## Proteins in serum-free conditioned medium of wild-type mouse tail dermal fibroblasts [1-254 of 509]

Primary fibroblasts were isolated from the tail skin of wild-type mice and grown to confluency. They were then kept for three days in serum-free medium, which was collected to capture the proteins they release. These cells served as controls in a study of POGLUT2 and POGLUT3, enzymes that attach O-glucose to EGF-like repeats of fibrillins and other extracellular matrix proteins.

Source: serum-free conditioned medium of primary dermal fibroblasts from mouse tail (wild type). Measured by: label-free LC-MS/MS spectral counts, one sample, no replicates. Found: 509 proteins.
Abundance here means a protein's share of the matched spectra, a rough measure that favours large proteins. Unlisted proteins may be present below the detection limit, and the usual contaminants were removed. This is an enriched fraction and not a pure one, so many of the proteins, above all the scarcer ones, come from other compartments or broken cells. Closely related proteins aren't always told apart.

Fn1 (Fibronectin) [P11276]: 41000 ppm, usual location: secreted and extracellular space; Col1a1 (Collagen alpha-1(I) chain) [P11087]: 34000 ppm, usual location: secreted and extracellular space; Col1a2 (Collagen alpha-2(I) chain) [Q01149]: 30000 ppm, usual location: secreted and extracellular space; Vim (Vimentin) [P20152]: 23000 ppm, usual location: cytoplasm and cytoskeleton; Postn (Periostin) [Q62009]: 20000 ppm, usual location: Golgi and secreted; Tnc (Tenascin) [Q80YX1]: 20000 ppm, usual location: secreted and extracellular space; Hspg2 (Basement membrane-specific heparan sulfate proteoglycan core protein) [Q05793]: 19000 ppm, usual location: secreted and extracellular space; Col5a2 (Collagen alpha-2(V) chain) [Q3U962]: 18000 ppm, usual location: secreted and extracellular space; Col3a1 (Collagen alpha-1(III) chain) [P08121]: 17000 ppm, usual location: secreted and extracellular space; Actb (Actin, cytoplasmic 1) [P60710]: 17000 ppm, usual location: cytoplasm and cytoskeleton; Col12a1 (Collagen alpha-1(XII) chain) [Q60847]: 17000 ppm, usual location: secreted and extracellular space; Fbln2 (Fibulin-2) [P37889]: 16000 ppm, usual location: secreted and extracellular space; Fbn1 (Fibrillin-1) [Q61554]: 14000 ppm, usual location: secreted and extracellular space; Flna (Filamin-A) [Q8BTM8]: 14000 ppm, usual location: cytoplasm and cell cortex; Actn1 (Alpha-actinin-1) [Q7TPR4]: 13000 ppm, usual location: cytoplasm and cytoskeleton; Bgn (Biglycan) [P28653]: 11000 ppm, usual location: secreted and extracellular space; Col6a3 (Collagen alpha-3(VI) chain) [E9PWQ3]: 11000 ppm; Flnb (Filamin-B) [Q80X90]: 11000 ppm, usual location: cytoplasm and cell cortex; Msn (Moesin) [P26041]: 10000 ppm, usual location: cell membrane and cytoplasm; Pkm (Pyruvate kinase PKM) [P52480]: 9900 ppm, usual location: cytoplasm and nucleus; Lmna (Prelamin-A/C) [P48678]: 9600 ppm, usual location: nucleus and nucleoplasm; Vcp (Transitional endoplasmic reticulum ATPase) [Q01853]: 9300 ppm, usual location: cytoplasm and cytosol; Sparc (SPARC) [P07214]: 9100 ppm, usual location: secreted and extracellular space; Ppia (Peptidyl-prolyl cis-trans isomerase A) [P17742]: 8600 ppm, usual location: cytoplasm and secreted; Hsp90ab1 (Heat shock protein HSP 90-beta) [P11499]: 8600 ppm, usual location: cytoplasm and melanosome; Tpm1 (Tropomyosin alpha-1 chain) [P58771]: 8300 ppm, usual location: cytoplasm and cytoskeleton; Plec (Plectin) [Q9QXS1]: 7800 ppm, usual location: cytoplasm and cytoskeleton; P4hb (Protein disulfide-isomerase) [P09103]: 7800 ppm, usual location: endoplasmic reticulum and melanosome.
Myh9 (Myosin-9) [Q8VDD5]: 7800 ppm, usual location: cytoplasm and cytoskeleton; Thbs1 (Thrombospondin-1) [P35441]: 7600 ppm, usual location: secreted and cell surface; Nid1 (Nidogen-1) [P10493]: 7500 ppm, usual location: secreted and extracellular space; Mmp2 (72 kDa type IV collagenase) [P33434]: 7200 ppm, usual location: secreted and extracellular space; Col5a1 (Collagen alpha-1(V) chain) [O88207]: 7200 ppm, usual location: secreted and extracellular space; Vcl (Vinculin) [Q64727]: 7200 ppm, usual location: cell membrane and cell junction; Pdia3 (Protein disulfide-isomerase A3) [P27773]: 6900 ppm, usual location: endoplasmic reticulum and melanosome; Hspa8 (Heat shock cognate 71 kDa protein) [P63017]: 6600 ppm, usual location: cytoplasm and melanosome; Serpinf1 (Pigment epithelium-derived factor) [P97298]: 6500 ppm, usual location: secreted and melanosome; Psap (Prosaposin) [Q61207]: 6200 ppm, usual location: secreted and lysosome; Eef2 (Elongation factor 2) [P58252]: 6000 ppm, usual location: cytoplasm and nucleus; Col4a2 (Collagen alpha-2(IV) chain) [P08122]: 5900 ppm, usual location: secreted and extracellular space; Ctsb (Cathepsin B) [P10605]: 5400 ppm, usual location: lysosome and melanosome; Hspa5 (Endoplasmic reticulum chaperone BiP) [P20029]: 5400 ppm, usual location: endoplasmic reticulum and melanosome; Tagln (Transgelin) [P37804]: 5400 ppm, usual location: cytoplasm; Dcn (Decorin) [P28654]: 5200 ppm, usual location: secreted and extracellular space; Serpinh1 (Serpin H1) [P19324]: 5100 ppm, usual location: endoplasmic reticulum; Ldha (L-lactate dehydrogenase A chain) [P06151]: 5100 ppm, usual location: cytoplasm; Nme2 (Nucleoside diphosphate kinase B) [Q01768]: 4900 ppm, usual location: cytoplasm and cell projection; Actn4 (Alpha-actinin-4) [P57780]: 4700 ppm, usual location: nucleus and cytoplasm; Fstl1 (Follistatin-related protein 1) [Q62356]: 4600 ppm, usual location: secreted; Ahnak (AHNAK nucleoprotein) [E9Q616]: 4600 ppm; Tkt (Transketolase) [P40142]: 4600 ppm; Svep1 (Sushi, von Willebrand factor type A, EGF and pentraxin domain-containing protein 1) [A2AVA0]: 4400 ppm, usual location: secreted and nucleus; Prdx1 (Peroxiredoxin-1) [P35700]: 4300 ppm, usual location: cytoplasm; Thbs2 (Thrombospondin-2) [Q03350]: 4300 ppm; Aldoa (Fructose-bisphosphate aldolase A) [P05064]: 4300 ppm, usual location: cytoplasm and myofibril; Nucb1 (Nucleobindin-1) [Q02819]: 4300 ppm, usual location: Golgi and cytoplasm.
Lgals1 (Galectin-1) [P16045]: 4200 ppm, usual location: secreted and extracellular space; Eno1 (Alpha-enolase) [P17182]: 4100 ppm, usual location: cytoplasm and cell membrane; Eef1a1 (Elongation factor 1-alpha 1) [P10126]: 4100 ppm, usual location: cytoplasm and nucleus; Tpm4 (Tropomyosin alpha-4 chain) [Q6IRU2]: 4000 ppm, usual location: cytoplasm and cytoskeleton; Tagln2 (Transgelin-2) [Q9WVA4]: 3800 ppm; Gsn (Gelsolin) [P13020]: 3800 ppm, usual location: cytoplasm and cytoskeleton; Hsp90b1 (Endoplasmin) [P08113]: 3800 ppm, usual location: endoplasmic reticulum and sarcoplasmic reticulum lumen; Gapdh (Glyceraldehyde-3-phosphate dehydrogenase) [P16858]: 3800 ppm, usual location: cytoplasm and cytosol; Ctsd (Cathepsin D) [P18242]: 3800 ppm, usual location: lysosome and melanosome; Ywhaz (14-3-3 protein zeta/delta) [P63101]: 3700 ppm, usual location: cytoplasm and melanosome; Pcolce (Procollagen C-endopeptidase enhancer 1) [Q61398]: 3600 ppm, usual location: secreted; Hsp90aa1 (Heat shock protein HSP 90-alpha) [P07901]: 3600 ppm, usual location: nucleus and cytoplasm; Ctsl (Procathepsin L) [P06797]: 3600 ppm, usual location: lysosome and apical cell membrane; Sptan1 (Spectrin alpha chain, non-erythrocytic 1) [P16546]: 3600 ppm, usual location: cytoplasm and cytoskeleton; Lum (Lumican) [P51885]: 3500 ppm, usual location: secreted and extracellular space; Col4a1 (Collagen alpha-1(IV) chain) [P02463]: 3500 ppm, usual location: secreted and extracellular space; Ncl (Nucleolin) [P09405]: 3400 ppm, usual location: nucleus and nucleolus; Ecm1 (Extracellular matrix protein 1) [Q61508]: 3100 ppm, usual location: secreted and extracellular space; Tuba1a (Tubulin alpha-1A chain) [P68369]: 3000 ppm, usual location: cytoplasm and cytoskeleton; Calr (Calreticulin) [P14211]: 2900 ppm, usual location: endoplasmic reticulum and cytoplasm; Lamb1 (Laminin subunit beta-1) [P02469]: 2900 ppm, usual location: secreted and extracellular space; Pxdn (Peroxidasin homolog) [Q3UQ28]: 2800 ppm, usual location: secreted and extracellular space; Pfn1 (Profilin-1) [P62962]: 2700 ppm, usual location: cytoplasm and cytoskeleton; Fbln5 (Fibulin-5) [Q9WVH9]: 2700 ppm, usual location: secreted and extracellular space; Lgals3bp (Galectin-3-binding protein) [Q07797]: 2600 ppm, usual location: secreted and extracellular space; Cltc (Clathrin heavy chain 1) [Q68FD5]: 2600 ppm, usual location: cytoplasmic vesicle membrane and membrane; Lama4 (Laminin subunit alpha-4) [P97927]: 2600 ppm, usual location: secreted and extracellular space; Gdi2 (Rab GDP dissociation inhibitor beta) [Q61598]: 2600 ppm, usual location: cytoplasm and membrane.
App (Amyloid-beta precursor protein) [P12023]: 2600 ppm, usual location: cell membrane and membrane; Timp2 (Metalloproteinase inhibitor 2) [P25785]: 2400 ppm, usual location: secreted; Anxa2 (Annexin A2) [P07356]: 2400 ppm, usual location: secreted and extracellular space; Aebp1 (Adipocyte enhancer-binding protein 1) [Q640N1]: 2400 ppm, usual location: secreted and cytoplasm; Tpp1 (Tripeptidyl-peptidase 1) [O89023]: 2400 ppm, usual location: lysosome and melanosome; Lamc1 (Laminin subunit gamma-1) [P02468]: 2400 ppm, usual location: secreted and extracellular space; Ywhae (14-3-3 protein epsilon) [P62259]: 2300 ppm, usual location: nucleus and cytoplasm; Grn (Progranulin) [P28798]: 2300 ppm, usual location: secreted and lysosome; Acta2 (Actin, aortic smooth muscle) [P62737]: 2300 ppm, usual location: cytoplasm and cytoskeleton; Tln1 (Talin-1) [P26039]: 2300 ppm, usual location: cell projection and ruffle membrane; Col6a1 (Collagen alpha-1(VI) chain) [Q04857]: 2300 ppm, usual location: secreted and extracellular space; Tubb5 (Tubulin beta-5 chain) [P99024]: 2200 ppm, usual location: cytoplasm and cytoskeleton; Prdx2 (Peroxiredoxin-2) [Q61171]: 2200 ppm, usual location: cytoplasm; Lox (Protein-lysine 6-oxidase) [P28301]: 2200 ppm, usual location: secreted and extracellular space; Efemp2 (EGF-containing fibulin-like extracellular matrix protein 2) [Q9WVJ9]: 2200 ppm, usual location: secreted and extracellular space; Flnc (Filamin-C) [Q8VHX6]: 2100 ppm, usual location: cytoplasm and membrane; Sptbn1 (Spectrin beta chain, non-erythrocytic 1) [Q62261]: 2000 ppm, usual location: cytoplasm and cytoskeleton; Ctsa (Lysosomal protective protein) [P16675]: 2000 ppm, usual location: lysosome; Fasn (Fatty acid synthase) [P19096]: 2000 ppm, usual location: cytoplasm and melanosome; Myl6 (Myosin light polypeptide 6) [Q60605]: 2000 ppm; Pgam1 (Phosphoglycerate mutase 1) [Q9DBJ1]: 1900 ppm; Pgk1 (Phosphoglycerate kinase 1) [P09411]: 1900 ppm, usual location: cytoplasm and cytosol; Ogn (Mimecan) [Q62000]: 1900 ppm, usual location: secreted and extracellular space; Gpi (Glucose-6-phosphate isomerase) [P06745]: 1900 ppm, usual location: cytoplasm and secreted; Txndc5 (Thioredoxin domain-containing protein 5) [Q91W90]: 1900 ppm, usual location: endoplasmic reticulum; Qsox1 (Sulfhydryl oxidase 1) [Q8BND5]: 1900 ppm, usual location: Golgi and secreted; Cfl1 (Cofilin-1) [P18760]: 1900 ppm, usual location: nucleus and cytoplasm; Loxl2 (Lysyl oxidase homolog 2) [P58022]: 1900 ppm, usual location: secreted and extracellular space.
Tpm3-rs7 (Tropomyosin 3, related sequence 7) [D3Z2H9]: 1900 ppm; Hnrnpa2b1 (Heterogeneous nuclear ribonucleoproteins A2/B1) [O88569]: 1800 ppm, usual location: nucleus and nucleoplasm; Ptk7 (Inactive tyrosine-protein kinase 7) [Q8BKG3]: 1800 ppm, usual location: membrane and cell junction; S100a4 (Protein S100-A4) [P07091]: 1800 ppm, usual location: secreted and nucleus; Anxa1 (Annexin A1) [P10107]: 1700 ppm, usual location: nucleus and cytoplasm; B2m (Beta-2-microglobulin) [P01887]: 1700 ppm, usual location: secreted; Gsto1 (Glutathione S-transferase omega-1) [O09131]: 1600 ppm, usual location: cytoplasm and cytosol; Fbln1 (Fibulin-1) [Q08879]: 1600 ppm, usual location: secreted and extracellular space; Kpnb1 (Importin subunit beta-1) [P70168]: 1600 ppm, usual location: cytoplasm and nucleus; S100a11 (Protein S100-A11) [P50543]: 1600 ppm, usual location: cytoplasm and nucleus; Pros1 (Vitamin K-dependent protein S) [Q08761]: 1600 ppm, usual location: secreted; Rpsa (Small ribosomal subunit protein uS2) [P14206]: 1600 ppm, usual location: cell membrane and cytoplasm; Pebp1 (Phosphatidylethanolamine-binding protein 1) [P70296]: 1600 ppm, usual location: cytoplasm; Vat1 (Synaptic vesicle membrane protein VAT-1 homolog) [Q62465]: 1600 ppm, usual location: cytoplasm and mitochondrion; Cald1 (Caldesmon 1) [E9QA15]: 1600 ppm; Rps27a (Ubiquitin-ribosomal protein eS31 fusion protein) [P62983]: 1600 ppm, usual location: cytoplasm and nucleus; Dbi (Acyl-CoA-binding protein) [P31786]: 1600 ppm, usual location: endoplasmic reticulum and Golgi; Anxa5 (Annexin A5) [P48036]: 1600 ppm; Igfbp3 (Insulin-like growth factor-binding protein 3) [P47878]: 1500 ppm, usual location: secreted; Arhgdia (Rho GDP-dissociation inhibitor 1) [Q99PT1]: 1500 ppm, usual location: cytoplasm; Dpt (Dermatopontin) [Q9QZZ6]: 1500 ppm, usual location: secreted and extracellular space; Ywhag (14-3-3 protein gamma) [P61982]: 1500 ppm, usual location: cytoplasm and cytosol; Mdh2 (Malate dehydrogenase, mitochondrial) [P08249]: 1500 ppm, usual location: mitochondrion; Eef1g (Elongation factor 1-gamma) [Q9D8N0]: 1400 ppm; S100a6 (Protein S100-A6) [P14069]: 1400 ppm, usual location: nucleus and cytoplasm; Vcan (Versican core protein) [Q62059]: 1400 ppm, usual location: secreted and extracellular space; Npc2 (NPC intracellular cholesterol transporter 2) [Q9Z0J0]: 1400 ppm, usual location: secreted and endoplasmic reticulum; Cst3 (Cystatin-C) [P21460]: 1400 ppm, usual location: secreted.
Dpysl2 (Dihydropyrimidinase-related protein 2) [O08553]: 1400 ppm, usual location: cytoplasm and cytosol; Col6a2 (Collagen alpha-2(VI) chain) [Q02788]: 1400 ppm, usual location: secreted and extracellular space; Akap12 (A-kinase anchor protein 12) [Q9WTQ5]: 1400 ppm, usual location: cytoplasm and cytoskeleton; Myl12a (Myosin, light chain 12A, regulatory, non-sarcomeric) [Q6ZWQ9]: 1400 ppm; Pdia6 (Protein disulfide-isomerase A6) [Q922R8]: 1400 ppm, usual location: endoplasmic reticulum and cell membrane; Tmsb10 (Thymosin beta-10) [Q6ZWY8]: 1400 ppm, usual location: cytoplasm and cytoskeleton; Akr1a1 (Aldo-keto reductase family 1 member A1) [Q9JII6]: 1300 ppm, usual location: cytoplasm and cytosol; Csf1 (Macrophage colony-stimulating factor 1) [P07141]: 1300 ppm, usual location: cell membrane and secreted; Crabp1 (Cellular retinoic acid-binding protein 1) [P62965]: 1300 ppm, usual location: cytoplasm; Asah1 (Acid ceramidase) [Q9WV54]: 1300 ppm, usual location: lysosome and secreted; Iqgap1 (Ras GTPase-activating-like protein IQGAP1) [Q9JKF1]: 1300 ppm, usual location: cell membrane and nucleus; Septin11 (Septin-11) [Q8C1B7]: 1300 ppm, usual location: cytoplasm and cytoskeleton; Bmp1 (Bone morphogenetic protein 1) [P98063]: 1300 ppm, usual location: Golgi and secreted; Sod1 (Superoxide dismutase [Cu-Zn]) [P08228]: 1300 ppm, usual location: cytoplasm and nucleus; Pdia4 (Protein disulfide-isomerase A4) [P08003]: 1300 ppm, usual location: endoplasmic reticulum and melanosome; Mrc2 (C-type mannose receptor 2) [Q64449]: 1200 ppm, usual location: membrane; Igf2 (Insulin-like growth factor 2) [P09535]: 1200 ppm, usual location: secreted; Wdr1 (WD repeat-containing protein 1) [O88342]: 1200 ppm, usual location: cytoplasm and cytoskeleton; Cnn2 (Calponin-2) [Q08093]: 1100 ppm; Rnase4 (Ribonuclease 4) [Q9JJH1]: 1100 ppm, usual location: secreted; Hnrnpk (Heterogeneous nuclear ribonucleoprotein K) [P61979]: 1100 ppm, usual location: cytoplasm and nucleus; Fkbp10 (Peptidyl-prolyl cis-trans isomerase FKBP10) [Q61576]: 1100 ppm, usual location: endoplasmic reticulum; Pabpc1 (Polyadenylate-binding protein 1) [P29341]: 1100 ppm, usual location: cytoplasm and stress granule; Rplp2 (Large ribosomal subunit protein P2) [P99027]: 1100 ppm; Serpinb6 (Serpin B6) [Q60854]: 1100 ppm, usual location: cytoplasm; Fscn1 (Fascin) [Q61553]: 1100 ppm, usual location: cytoplasm and cytosol; Eif5a (Eukaryotic translation initiation factor 5A-1) [P63242]: 1100 ppm, usual location: cytoplasm and nucleus; Igfbp5 (Insulin-like growth factor-binding protein 5) [Q07079]: 1100 ppm, usual location: secreted and cytoplasm.
Fdps (Farnesyl pyrophosphate synthase) [Q920E5]: 1100 ppm, usual location: cytoplasm; Sec23a (Protein transport protein Sec23A) [Q01405]: 1100 ppm, usual location: cytoplasmic vesicle and copii-coated vesicle membrane; Got1 (Aspartate aminotransferase, cytoplasmic) [P05201]: 1100 ppm, usual location: cytoplasm; Loxl1 (Lysyl oxidase homolog 1) [P97873]: 1100 ppm, usual location: secreted and extracellular space; Tcn2 (Transcobalamin-2) [O88968]: 1100 ppm, usual location: secreted; Npm1 (Nucleophosmin) [Q61937]: 1100 ppm, usual location: nucleus and nucleolus; Actr3 (Actin-related protein 3) [Q99JY9]: 1100 ppm, usual location: cytoplasm and cytoskeleton; Hnrnpa1 (Heterogeneous nuclear ribonucleoprotein A1) [P49312]: 1000 ppm, usual location: nucleus and cytoplasm; Ccdc80 (Coiled-coil domain-containing protein 80) [Q8R2G6]: 1000 ppm, usual location: secreted and extracellular space; Gns (N-acetylglucosamine-6-sulfatase) [Q8BFR4]: 1000 ppm, usual location: lysosome; Efemp1 (EGF-containing fibulin-like extracellular matrix protein 1) [Q8BPB5]: 1000 ppm, usual location: secreted and extracellular space; Calu (Calumenin) [O35887]: 1000 ppm, usual location: endoplasmic reticulum and Golgi; Pdlim1 (PDZ and LIM domain protein 1) [O70400]: 1000 ppm, usual location: cytoplasm and cytoskeleton; Eef1b (Elongation factor 1-beta) [O70251]: 1000 ppm; Rars1 (Arginine--tRNA ligase, cytoplasmic) [Q9D0I9]: 1000 ppm, usual location: cytoplasm and cytosol; Septin2 (Septin-2) [P42208]: 1000 ppm, usual location: cytoplasm and cytoskeleton; Pdcd6ip (Programmed cell death 6-interacting protein) [Q9WU78]: 1000 ppm, usual location: cytoplasm and cytosol; Dkk3 (Dickkopf-related protein 3) [Q9QUN9]: 1000 ppm, usual location: secreted; Cap1 (Adenylyl cyclase-associated protein 1) [P40124]: 1000 ppm, usual location: cell membrane; Ctsz (Cathepsin Z) [Q9WUU7]: 1000 ppm, usual location: lysosome; Lgmn (Legumain) [O89017]: 1000 ppm, usual location: lysosome; S100a10 (Protein S100-A10) [P08207]: 940 ppm; Eef1d (Elongation factor 1-delta) [P57776]: 940 ppm, usual location: nucleus; Copg1 (Coatomer subunit gamma-1) [Q9QZE5]: 940 ppm, usual location: cytoplasm and cytosol; Pgls (6-phosphogluconolactonase) [Q9CQ60]: 940 ppm, usual location: cytoplasm; Ak2 (Adenylate kinase 2, mitochondrial) [Q9WTP6]: 940 ppm, usual location: mitochondrion; Man2b1 (Lysosomal alpha-mannosidase) [O09159]: 940 ppm, usual location: lysosome; Igsf10 (Immunoglobulin superfamily member 10) [Q3V1M1]: 940 ppm, usual location: secreted.
Uba1 (Ubiquitin-like modifier-activating enzyme 1) [Q02053]: 940 ppm, usual location: cytoplasm and mitochondrion; Serpine1 (Plasminogen activator inhibitor 1) [P22777]: 940 ppm, usual location: secreted; Cct2 (T-complex protein 1 subunit beta) [P80314]: 940 ppm, usual location: cytoplasm; Lama2 (Laminin subunit alpha-2) [Q60675]: 940 ppm, usual location: secreted and extracellular space; Tpi1 (Triosephosphate isomerase) [P17751]: 940 ppm, usual location: cytoplasm; Ahnak2 (AHNAK nucleoprotein 2) [A0A7N9VR94]: 880 ppm; Calm1 (Calmodulin-1) [P0DP26]: 880 ppm, usual location: cytoplasm and cytoskeleton; Hnrnpab (Heterogeneous nuclear ribonucleoprotein A/B) [Q99020]: 880 ppm, usual location: nucleus and cytoplasm; Csrp1 (Cysteine and glycine-rich protein 1) [P97315]: 880 ppm, usual location: nucleus; Aars1 (Alanine--tRNA ligase, cytoplasmic) [Q8BGQ7]: 880 ppm, usual location: cytoplasm and nucleus; Prdx5 (Peroxiredoxin-5, mitochondrial) [P99029]: 880 ppm, usual location: mitochondrion and cytoplasm; Cct8 (T-complex protein 1 subunit theta) [P42932]: 880 ppm, usual location: cytoplasm and cytoskeleton; Scpep1 (Retinoid-inducible serine carboxypeptidase) [Q920A5]: 880 ppm, usual location: secreted; Anxa6 (Annexin A6) [P14824]: 880 ppm, usual location: cytoplasm and melanosome; Cct3 (T-complex protein 1 subunit gamma) [P80318]: 880 ppm, usual location: cytoplasm; Clic1 (Chloride intracellular channel protein 1) [Q9Z1Q5]: 810 ppm, usual location: nucleus and cytoplasm; Pltp (Phospholipid transfer protein) [P55065]: 810 ppm, usual location: secreted and nucleus; Rack1 (Small ribosomal subunit protein RACK1) [P68040]: 810 ppm, usual location: cell membrane and cytoplasm; Abracl (Costars family protein ABRACL) [Q4KML4]: 810 ppm; Hspe1 (10 kDa heat shock protein, mitochondrial) [Q64433]: 750 ppm, usual location: mitochondrion; Hspa4 (Heat shock 70 kDa protein 4) [Q61316]: 750 ppm, usual location: cytoplasm; Ppib (Peptidyl-prolyl cis-trans isomerase B) [P24369]: 750 ppm, usual location: endoplasmic reticulum and melanosome; Prep (Prolyl endopeptidase) [Q9QUR6]: 750 ppm, usual location: cytoplasm; Lap3 (Cytosol aminopeptidase) [Q9CPY7]: 750 ppm, usual location: cytoplasm; Lamp2 (Lysosome-associated membrane glycoprotein 2) [P17047]: 750 ppm, usual location: lysosome and endosome membrane; Dpysl3 (Dihydropyrimidinase-related protein 3) [Q62188]: 750 ppm, usual location: cytoplasm and cell projection; Col8a1 (Collagen alpha-1(VIII) chain) [Q00780]: 750 ppm, usual location: secreted and extracellular space; Txnrd1 (Thioredoxin reductase 1, cytoplasmic) [Q9JMH6]: 750 ppm, usual location: cytoplasm.
Tcp1 (T-complex protein 1 subunit alpha) [P11983]: 750 ppm, usual location: cytoplasm and cytosol; Cct5 (T-complex protein 1 subunit epsilon) [P80316]: 750 ppm, usual location: cytoplasm and cytoskeleton; Srpx2 (Sushi repeat-containing protein SRPX2) [Q8R054]: 750 ppm, usual location: secreted and cytoplasm; Pgd (6-phosphogluconate dehydrogenase, decarboxylating) [Q9DCD0]: 690 ppm, usual location: cytoplasm; Hyou1 (Hypoxia up-regulated protein 1) [Q9JKR6]: 690 ppm, usual location: endoplasmic reticulum; Ube2l3 (Ubiquitin-conjugating enzyme E2 L3) [P68037]: 690 ppm, usual location: nucleus and cytoplasm; Nme1 (Nucleoside diphosphate kinase A) [P15532]: 690 ppm, usual location: cytoplasm and nucleus; Tpt1 (Translationally-controlled tumor protein) [P63028]: 690 ppm, usual location: cytoplasm; Cct6a (T-complex protein 1 subunit zeta) [P80317]: 690 ppm, usual location: cytoplasm; Glrx3 (Glutaredoxin-3) [Q9CQM9]: 690 ppm, usual location: cytoplasm and cytosol; Dstn (Destrin) [Q9R0P5]: 690 ppm; Il1rl1 (Interleukin-1 receptor-like 1) [P14719]: 690 ppm, usual location: cell membrane and secreted; Tpm2 (Tropomyosin beta chain) [P58774]: 690 ppm, usual location: cytoplasm and cytoskeleton; Igfbp4 (Insulin-like growth factor-binding protein 4) [P47879]: 690 ppm, usual location: secreted; Rrbp1 (Ribosome-binding protein 1) [Q99PL5]: 690 ppm, usual location: endoplasmic reticulum; Fkbp1a (Peptidyl-prolyl cis-trans isomerase FKBP1A) [P26883]: 690 ppm, usual location: cytoplasm and cytosol; Prdx6 (Peroxiredoxin-6) [O08709]: 690 ppm, usual location: cytoplasm and lysosome; Rcn3 (Reticulocalbin-3) [Q8BH97]: 690 ppm, usual location: endoplasmic reticulum; Sh3bgrl (Adapter Sh3bgrl) [Q9JJU8]: 690 ppm, usual location: cytoplasm and cytosol; Oaf (Out at first protein homolog) [Q8QZR4]: 630 ppm; Txn (Thioredoxin) [P10639]: 630 ppm, usual location: nucleus and cytoplasm; Lamp1 (Lysosome-associated membrane glycoprotein 1) [P11438]: 630 ppm, usual location: lysosome and endosome membrane; Angptl2 (Angiopoietin-related protein 2) [Q9R045]: 630 ppm, usual location: secreted; Cdh11 (Cadherin-11) [P55288]: 630 ppm, usual location: cell membrane; Psma7 (Proteasome subunit alpha type-7) [Q9Z2U0]: 630 ppm, usual location: cytoplasm and nucleus; Itm2b (Integral membrane protein 2B) [O89051]: 630 ppm, usual location: Golgi and cell membrane; Usp5 (Ubiquitin carboxyl-terminal hydrolase 5) [P56399]: 630 ppm, usual location: cytoplasm and stress granule; Eif2s3x (Eukaryotic translation initiation factor 2 subunit 3, X-linked) [Q9Z0N1]: 630 ppm, usual location: cytoplasm and cytosol.
Map4 (Microtubule-associated protein 4) [P27546]: 630 ppm, usual location: cytoplasm and cytoskeleton; Esd (S-formylglutathione hydrolase) [Q9R0P3]: 630 ppm, usual location: cytoplasm and cytoplasmic vesicle.

Fibronectin, type I, III, V and XII collagens, periostin, tenascin, perlecan, fibulin-2 and fibrillin-1 are among the most abundant proteins, as expected for matrix-producing fibroblasts. Abundant intracellular proteins such as vimentin, actin, filamins and glycolytic enzymes also appear, probably from cells that lysed or detached during conditioning, so not every protein listed is actively secreted. Values are each protein's share of the sample's spectral counts, not absolute amounts.